RRP42 Ribosomal RNA-processing protein 42 in Arabidopsis thaliana

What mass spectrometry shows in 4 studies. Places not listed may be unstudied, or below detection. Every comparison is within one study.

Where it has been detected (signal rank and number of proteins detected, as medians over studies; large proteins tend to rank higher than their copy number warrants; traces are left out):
• mature pollen — rank 1500 of 3700 (1 study)
• seedling — rank 3200 of 6300 (2 studies, 2600 to 3800)
• seed — rank 5000 of 7800 (1 study)